LOXL2 (Lysyl oxidase homolog 2) in Bos taurus

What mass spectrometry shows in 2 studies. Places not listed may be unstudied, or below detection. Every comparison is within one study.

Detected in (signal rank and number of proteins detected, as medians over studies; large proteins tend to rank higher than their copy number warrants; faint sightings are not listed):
- myoblasts  no. 3200 of 4800 (1 study)

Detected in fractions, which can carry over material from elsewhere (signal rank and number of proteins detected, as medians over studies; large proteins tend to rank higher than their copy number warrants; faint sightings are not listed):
- articular cartilage, culture medium  no. 96 of 470 (1 study)

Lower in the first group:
- culture medium of knee articular cartilage explants from 1-2-week-old calves | TNFα/IL-6/sIL-6R cytokines vs untreated | 3.3x (n=3)
- culture medium of knee articular cartilage explants from 1-2-week-old calves | injury plus cytokines vs untreated | 1.5x (n=3)
- culture medium of knee articular cartilage explants from 1-2-week-old calves | dexamethasone vs untreated | 1.6x (n=3)